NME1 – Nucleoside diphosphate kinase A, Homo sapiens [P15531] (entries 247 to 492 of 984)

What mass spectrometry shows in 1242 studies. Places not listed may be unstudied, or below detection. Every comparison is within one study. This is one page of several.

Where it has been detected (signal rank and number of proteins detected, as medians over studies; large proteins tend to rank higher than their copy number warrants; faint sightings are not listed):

• mesenchymal stem cells; #420 of 4800 (2 studies, 83 to 770)
• temporal lobe; #380 of 3800 (1 study)
• Calu-3 cells; #530 of 7400 (2 studies, 280 to 790)
• SNU-423 cells; #500 of 6600 (1 study)
• AMO-1 cells; #390 of 3900 (2 studies, 90 to 700)
• Huh-7 Lunet cells; #330 of 2700 (1 study)
• U2OS cells; #440 of 5000 (17 studies, middle half 150 to 690)
• honeycomb cyst airway; #380 of 3500 (1 study)
• ovarian tumor; #550 of 7700 (2 studies, 290 to 820)
• Caco-2 cells; #480 of 5700 (4 studies, 53 to 500)
• Huh7 cells (Homo sapiens with Dengue virus); #270 of 1800 (1 study)
• T24 cells; #500 of 6100 (2 studies, 350 to 650)
• UMRC-2 cells; #320 of 2400 (1 study)
• appendix; #290 of 2000 (1 study)
• MDA-MB-231-LM2 cells; #480 of 5600 (1 study)
• midbrain organoids; #430 of 4400 (2 studies, 380 to 470)
• bone marrow reticulocytes; #270 of 1700 (1 study)
• vertebra bone marrow; #480 of 5400 (1 study)
• tumor pericytes; #480 of 5600 (1 study)
• KMS-34 cells; #440 of 4700 (1 study)
• sweat; #200 of 920 (2 studies)
• iPSC-derived retinal pigment epithelium; #570 of 7600 (1 study)
• iPSC-derived myoblasts; #500 of 5700 (1 study)
• infected red blood cells (Plasmodium falciparum with Homo sapiens); #290 of 1900 (1 study)
• adipocytes; #410 of 3700 (2 studies, 380 to 440)
• carotid artery; #310 of 2200 (1 study)
• H1944 cells; #350 of 2700 (1 study)
• Huh7 cells (Homo sapiens with Zika virus); #290 of 1800 (1 study)
• exocrine pancreas; #510 of 5800 (2 studies, 240 to 790)
• dental calculus (microbial community with Homo sapiens); #68 of 100 (1 study)
• skin epidermis; #100 of 240 (1 study)
• acute myeloid leukemia cells; #450 of 4300 (1 study)
• placenta; #270 of 1600 (3 studies, 100 to 670)
• HGEK-16 gingival keratinocytes (Homo sapiens with Aggregatibacter aphrophilus); #400 of 3300 (1 study)
• HGEK-16 gingival keratinocytes (Homo sapiens with Aggregatibacter actinomycetemcomitans); #400 of 3300 (1 study)
• gastric cancer cell lines; #600 of 7500 (1 study)
• adrenal gland; #560 of 6300 (3 studies, 270 to 820)
• SU-DIPGXIII cells; #360 of 2600 (1 study)
• SK-OV-3 cells; #440 of 3900 (3 studies, 72 to 520)
• testicular peritubular cells; #360 of 2600 (2 studies, 71 to 640)
• MIA PaCa-2 cells; #500 of 4900 (7 studies, 73 to 1100)
• B-ALL cells; #300 of 1800 (1 study)
• Caco-2 cells (Homo sapiens with Severe acute respiratory syndrome coronavirus 2); #520 of 5200 (3 studies, 370 to 890)
• HCA2 fibroblasts; #320 of 2000 (1 study)
• granulosa cells; #460 of 4000 (4 studies, 110 to 1100)
• HL-60 cells; #540 of 5500 (4 studies, 210 to 1500)
• MDA-MB-231 cells; #490 of 4500 (29 studies, middle half 140 to 940)
• colorectal tumor; #460 of 4000 (5 studies, 57 to 1300)
• HaCaT cells; #460 of 3900 (7 studies, 270 to 3800)
• SK-MEL-28 cells; #620 of 7000 (2 studies, 360 to 880)
• thyroid gland; #480 of 4100 (2 studies, 150 to 810)
• testis; #570 of 5700 (1 study)
• JeKo-1 cells; #560 of 5500 (1 study)
• SK-N-BE(2) cells; #570 of 5600 (1 study)
• SW1990 cells; #640 of 7000 (1 study)
• T cells; #470 of 3700 (7 studies, 150 to 640)
• urothelial tumor cells; #470 of 3700 (1 study)
• vertebral bone marrow; #210 of 760 (1 study)
• epithelium overlying fibroblastic foci; #390 of 2500 (1 study)
• HSC-6 cells; #440 of 3200 (1 study)
• RPE1 cells; #430 of 3000 (4 studies, 390 to 650)
• substantia nigra; #550 of 4800 (3 studies, 240 to 1700)
• pericytes (Homo sapiens with Human immunodeficiency virus 1 with Severe acute respiratory syndrome coronavirus 2); #640 of 6500 (1 study)
• seminal vesicle; #340 of 1800 (1 study)
• AGS cells; #570 of 5300 (3 studies, 520 to 750)
• Huh7 cells (Homo sapiens with SARS coronavirus); #640 of 6500 (1 study)
• occipital cortex; #490 of 3800 (1 study)
• H292 cells; #330 of 1700 (1 study)
• gastric tumor stroma; #320 of 1500 (1 study)
• HGEK-16 gingival keratinocytes; #450 of 3100 (1 study)
• CD8+ T cells; #390 of 2400 (4 studies, 150 to 620)
• thyroid; #370 of 2000 (2 studies, 260 to 470)
• BEAS-2B cells; #590 of 5200 (2 studies, 31 to 1100)
• NCI-H838 cells; #460 of 3100 (1 study)
• endothelial cells; #540 of 4300 (1 study)
• iPSC-derived astrocytes; #680 of 6800 (2 studies, 560 to 800)
• iPSC-derived cortical neurons; #610 of 5500 (2 studies, 430 to 790)
• prostate cancer organoids; #690 of 7100 (1 study)
• PLB-985 cells; #630 of 5900 (1 study)
• frontal cortex; #500 of 3700 (5 studies, 43 to 1200)
• lung microvascular endothelial cells; #560 of 4600 (1 study)
• SK-N-BE(2) cells (Homo sapiens with Human alphaherpesvirus 3); #620 of 5600 (1 study)
• anus; #420 of 2600 (1 study)
• MOLM-13 cells; #720 of 7600 (2 studies, 210 to 1200)
• MDA-MB-436 cells; #340 of 1600 (1 study)
• epithelial cells; #450 of 2900 (1 study)
• medulla oblongata; #450 of 2900 (1 study)
• Huh7 cells (Homo sapiens with Severe acute respiratory syndrome coronavirus 2); #730 of 7600 (1 study)
• fibroblastic foci; #440 of 2700 (1 study)
• pericytes (Homo sapiens with Severe acute respiratory syndrome coronavirus 2); #680 of 6500 (1 study)
• naive pluripotent stem cells; #560 of 4300 (1 study)
• amnion; #400 of 2100 (1 study)
• SW1710 cells; #440 of 2500 (1 study)
• teratoma; #510 of 3400 (1 study)
• small airway; #450 of 2600 (1 study)
• cerebral organoids; #750 of 7200 (4 studies, 480 to 2900)
• meninges; #490 of 3100 (1 study)
• WaGa cells (Homo sapiens with Merkel cell polyomavirus); #570 of 4200 (1 study)
• Huh7 cells (Homo sapiens with Poliovirus); #380 of 1800 (1 study)
• B cells; #440 of 2400 (2 studies, 380 to 490)
• MCF7 and T47D cells; #760 of 7400 (1 study)
• SD-1 cells; #670 of 5700 (1 study)
• cerebellum; #530 of 3500 (4 studies, 140 to 1600)
• fibroblasts; #690 of 6000 (4 studies, 550 to 4800)
• cerebral cortex; #660 of 5500 (5 studies, 200 to 870)
• mesangial cells; #740 of 6800 (1 study)
• A673 cells; #690 of 5900 (2 studies, 580 to 800)
• OVCAR-8 cells; #720 of 6300 (2 studies, 130 to 1300)
• Ishikawa cells; #750 of 6800 (1 study)
• Hep3B2.1-7 cells; #740 of 6600 (1 study)
• aortic smooth muscle cells; #660 of 5300 (1 study)
• WM-266-4 cells; #460 of 2500 (1 study)
• AML cells; #700 of 5800 (4 studies, 110 to 2900)
• C3A cells; #540 of 3400 (1 study)
• DKFZ-BT40 cells; #700 of 5600 (1 study)
• LX-2 cells; #790 of 7300 (2 studies, 470 to 1100)
• RS4;11 cells; #710 of 5800 (1 study)
• iPSC-derived podocytes; #540 of 3400 (1 study)
• mammary xenograft tumor (Homo sapiens with Mus musculus); #850 of 8100 (1 study)
• monocyte-derived macrophages; #590 of 3900 (8 studies, middle half 140 to 950)
• MUTZ-3 cells; #610 of 4200 (1 study)
• 786-O cells; #290 of 920 (2 studies, 12 to 560)
• neuroepithelial stem cells; #540 of 3200 (1 study)
• Purkinje cells; #560 of 3400 (1 study)
• astrocytes (Homo sapiens with Severe acute respiratory syndrome coronavirus 2); #720 of 5600 (1 study)
• alveoli; #360 of 1400 (1 study)
• SIG-M5 cells; #730 of 5800 (1 study)
• trigeminal ganglion; #460 of 2300 (1 study)
• coronary artery smooth muscle cells; #600 of 3800 (1 study)
• iPSC-derived microglia; #690 of 5000 (2 studies, 680 to 700)
• PL-21 cells; #740 of 5700 (1 study)
• Mono-Mac-6 cells; #760 of 6000 (1 study)
• EOL-1 cells; #760 of 5900 (1 study)
• iPSC-derived macrophages; #720 of 5300 (3 studies, 710 to 1200)
• parietal cortex; #600 of 3700 (1 study)
• MM6 cells; #770 of 5900 (1 study)
• U937 cells; #730 of 5400 (6 studies, 240 to 1500)
• epidermis; #320 of 1000 (3 studies, 250 to 690)
• iPSC-derived neural stem cells; #390 of 1500 (1 study)
• urothelial tumoroids; #620 of 3800 (1 study)
• induced pluripotent stem cells; #870 of 7300 (19 studies, middle half 490 to 1200)
• low-grade serous ovarian carcinoma cell lines; #760 of 5500 (1 study)
• temporal cortex; #680 of 4300 (1 study)
• RKO cells; #710 of 4700 (6 studies, 410 to 1100)
• jejunal mucosa; #840 of 6400 (1 study)
• A549 cells (Homo sapiens with Influenza B virus); #760 of 5300 (1 study)
• cultured cancer cells; #960 of 8300 (1 study)
• iPSC-derived neural stem cells (Homo sapiens with Dengue virus); #410 of 1500 (1 study)
• iPSC-derived cardiomyocytes; #600 of 3300 (5 studies, 260 to 1800)
• blood neutrophils; #660 of 3800 (7 studies, 170 to 2300)
• white matter; #480 of 2000 (4 studies, 210 to 1200)
• HepaRG cells; #500 of 2200 (3 studies, 430 to 1500)
• bone marrow mesenchymal progenitor cells; #630 of 3500 (1 study)
• ABC-1 cells; #630 of 3300 (1 study)
• RT-112 cells; #550 of 2600 (2 studies, 420 to 680)
• SKM-1 cells; #850 of 6000 (1 study)
• colorectal adenoma; #790 of 5200 (2 studies, 480 to 1100)
• MCF7-TR cells; #390 of 1300 (1 study)
• pancreatic tumor; #1000 of 8200 (2 studies)
• BE(2)-C cells; #820 of 5400 (2 studies, 310 to 1300)
• HPAF-II cells; #780 of 4900 (1 study)
• skeletal muscle myotubes; #650 of 3400 (2 studies, 590 to 710)
• cultured adipocytes; #860 of 6000 (1 study)
• KG-1 cells; #870 of 6000 (1 study)
• glioblastoma stem cells; #610 of 2900 (2 studies, 130 to 1100)
• pericytes; #910 of 6500 (1 study)
• OSU-CLL cells; #330 of 840 (1 study)
• oral squamous cell carcinoma; #770 of 4600 (1 study)
• cortical organoids; #740 of 4100 (4 studies, 310 to 1700)
• Ewing sarcoma cells; #980 of 7300 (1 study)
• gingiva; #440 of 1400 (1 study)
• ME-1 cells; #880 of 5800 (1 study)
• HEL92.1.7 cells; #880 of 5800 (1 study)
• hepatocyte spheroids; #660 of 3200 (3 studies, 210 to 1600)
• MDA-MB-468 cells; #870 of 5600 (3 studies, 510 to 1100)
• astrocytes (Homo sapiens with Human immunodeficiency virus 1 with Severe acute respiratory syndrome coronavirus 2); #870 of 5600 (1 study)
• cardiac organoids; #730 of 3900 (1 study)
• jejunal enterocytes; #920 of 6200 (1 study)
• VM-Cub-1 cells; #580 of 2400 (1 study)
• sural nerve; #360 of 920 (1 study)
• QBI-293 cells; #990 of 7000 (1 study)
• low-density neutrophils; #680 of 3200 (1 study)
• bile duct; #630 of 2800 (2 studies, 380 to 870)
• dermal fibroblasts; #810 of 4600 (6 studies, 520 to 900)
• lung; #620 of 2600 (9 studies, middle half 360 to 1500)
• MEL202 R625G-DEG cells; #1100 of 7900 (1 study)
• Caki-2 cells; #360 of 910 (1 study)
• saliva; #360 of 860 (4 studies, 200 to 570)
• thymus; #680 of 3100 (1 study)
• H226 cells; #690 of 3100 (1 study)
• bone marrow mesenchymal stem cells; #660 of 2900 (2 studies, 430 to 890)
• liver; #850 of 4800 (16 studies, middle half 640 to 1000)
• colorectal cancer organoids; #670 of 3000 (3 studies, 110 to 940)
• sputum; #420 of 1100 (2 studies, 250 to 580)
• hTERT RPE-1 cells; #1100 of 7800 (2 studies, 52 to 2100)
• buccal epithelial cells; #260 of 440 (1 study)
• naive B cells; #720 of 3300 (2 studies, 360 to 1100)
• NCI-H292 cells; #560 of 2000 (1 study)
• SNU-C5 cells (Homo sapiens with Escherichia coli); #1200 of 9100 (1 study)
• U1 cells (Homo sapiens with Human immunodeficiency virus 1); #1000 of 6400 (1 study)
• gastric tumor tissue; #490 of 1500 (1 study)
• iPS cells; #730 of 3400 (5 studies, 170 to 1600)
• UT-7 cells; #980 of 5900 (1 study)
• melanoma tumor; #670 of 2700 (1 study)
• kidney organoids; #800 of 3800 (2 studies, 390 to 1200)
• sperm; #910 of 5000 (4 studies, 450 to 1900)
• subcutaneous adipose tissue; #620 of 2200 (3 studies, 500 to 740)
• CD4+ T cells; #940 of 5200 (4 studies, 440 to 2100)
• OCI-AML5 cells; #1000 of 5900 (1 study)
• GAMG cells; #1100 of 7400 (1 study)
• trophoblast stem cells; #860 of 4400 (1 study)
• SET-2 cells; #1000 of 5900 (1 study)
• platelets; #780 of 3500 (5 studies, 400 to 1200)
• hippocampal graft (Homo sapiens with Mus musculus); #1200 of 7600 (1 study)
• paraganglioma; #780 of 3500 (1 study)
• astrocytes; #840 of 4000 (3 studies, 830 to 1600)
• Ewing sarcoma xenograft tumors (Homo sapiens with Mus musculus); #990 of 5600 (1 study)
• NB4 cells; #1000 of 6000 (1 study)
• pancreatic cancer cells; #1000 of 5900 (2 studies, 740 to 1300)
• skin fibroblasts; #800 of 3500 (5 studies, 500 to 1600)
• kidney; #700 of 2700 (6 studies, 380 to 2000)
• C-28/I2 cells; #830 of 3800 (1 study)
• N/TERT keratinocytes; #930 of 4700 (1 study)
• blood platelets; #600 of 1900 (3 studies, 110 to 1300)
• glioblastoma cells; #970 of 5000 (6 studies, 140 to 1600)
• 3D intestinal model; #450 of 1100 (1 study)
• AML blasts; #1100 of 5800 (2 studies, 410 to 1700)
• SNU-C5 cells; #1200 of 8000 (1 study)
• esophagus; #1100 of 5800 (3 studies, 140 to 1700)
• Capan-2 cells; #850 of 3600 (2 studies, 660 to 1000)
• aortic valve; #880 of 3800 (1 study)
• TEX cells; #1200 of 6800 (1 study)
• RMG-1 cells; #720 of 2500 (1 study)
• A431 cells; #940 of 4400 (3 studies, 140 to 1300)
• urinary bladder; #790 of 3100 (2 studies, 600 to 980)
• H441 cells; #1100 of 5500 (2 studies, 250 to 1900)
• iPSC-derived neural stem cells (Homo sapiens with Zika virus); #560 of 1500 (1 study)
• iPSC-derived neuronal cells; #1300 of 7600 (1 study)
• stem cell-derived cardiomyocyte aggregates; #900 of 4000 (1 study)
• ovarian clear cell carcinoma cells; #1100 of 6100 (1 study)
• H4 neuroglioma cells; #860 of 3500 (1 study)
• HPAC cells; #940 of 4100 (2 studies, 740 to 1100)
• wound fluid; #400 of 750 (1 study)
• myospheres; #730 of 2500 (1 study)
• CFPAC-1 cells; #680 of 2100 (1 study)
• hCMEC/D3 cells; #1100 of 5500 (2 studies, 350 to 1800)